# ADE12, Adenylosuccinate synthetase, Saccharomyces cerevisiae [P80210]

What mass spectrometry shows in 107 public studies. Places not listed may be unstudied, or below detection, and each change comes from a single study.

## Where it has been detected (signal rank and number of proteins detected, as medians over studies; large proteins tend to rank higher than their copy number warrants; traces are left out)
  cultured cells — no. 320 of 2800 (98 studies, middle half 230 to 440)
  meiotic cells — no. 320 of 2600 (1 study)
  colonies — no. 510 of 2500 (1 study)

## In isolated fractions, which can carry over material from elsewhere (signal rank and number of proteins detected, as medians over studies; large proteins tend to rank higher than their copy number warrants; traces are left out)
  cultured cells, soluble fraction — no. 330 of 2700 (3 studies, 170 to 520)
  cultured cells, insoluble fraction — no. 400 of 3300 (1 study)
  cultured cells, cytosol — no. 440 of 2600 (1 study)
  cultured cells, 78,000 g pellet — no. 470 of 2800 (1 study)
  cultured cells, mitochondria — no. 580 of 4100 (1 study)
  cultured cells, monosome fraction F1 — no. 300 of 1000 (1 study)
  cultured cells, 24,000 g pellet — no. 740 of 3400 (1 study)
  cultured cells, 12,000 g pellet — no. 1000 of 3600 (1 study)
  cultured cells, chromatin — no. 1200 of 4300 (2 studies, 1100 to 1400)

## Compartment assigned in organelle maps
  cytosol — yeast cells

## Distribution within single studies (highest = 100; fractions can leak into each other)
  fractions of cultured cells: whole 100, crude membranes 23, ER membranes, Rtn1 immunoisolation 9, carbonate-washed membranes 7
  fractions of cultured cells: cytosol 100, 78,000 g pellet 66, 24,000 g pellet 45, 12,000 g pellet 35, down to 1,000 g pellet 27

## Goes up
  BY4741 yeast cells; NatA knockout vs wild type, both grown on glycerol: 1.6× (n=3)
  ymr1∆ inp53∆ mutant Saccharomyces cerevisiae cells; tryptophan-lacking vs tryptophan-containing medium, both in hydroxyurea: 1.7× (n=3)
  Saccharomyces cerevisiae cells; 42 °C for 60 min vs 25 °C, Hsf1-depleted Msn2/4-deleted cells: 1.8× (n=3)
  Saccharomyces cerevisiae cells; 37 °C for 60 min vs 25 °C, Hsf1-depleted Msn2/4-deleted cells: 1.7× (n=3)
  clarified lysate of Saccharomyces cerevisiae BY4742 cells from log-phase culture; desiccated and rehydrated soluble fraction vs total lysate: 2.3× (n=3)
  whole cells of Saccharomyces cerevisiae strain BY4741; oleate vs glucose as carbon source: 1.5× (n=4)

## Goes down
  Saccharomyces cerevisiae BY4741 cells grown in YPD; tif51A-3 eIF5A mutant vs wild-type, both at 25°C: 1.8× (n=3)

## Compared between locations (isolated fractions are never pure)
  Saccharomyces cerevisiae cells expressing Elo3 bait grown in SCD complete medium; Elo3-isolated ER membranes vs whole cell lysate: 4.9× lower (n=3)
  Saccharomyces cerevisiae cells expressing Rtn1 bait grown in SCD complete medium; Rtn1-isolated ER membranes vs whole cell lysate: 5.3× lower (n=3)

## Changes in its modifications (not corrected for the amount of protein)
  S122 phosphorylation (P80210): Saccharomyces cerevisiae wild-type cells grown in synthetic dextrose complete medium; nitrogen starvation vs exponential growth, wild type: 5.7× higher (n=6)
  S143 phosphorylation (P80210): Saccharomyces cerevisiae cells grown in synthetic dextrose complete medium; rim15 deletion vs wild type, both treated with rapamycin for 1 h: 4.5× higher (n=3)
  S143 phosphorylation (P80210): Saccharomyces cerevisiae BY4741 cells; starvation vs exponential growth: 4.3× higher (n=2)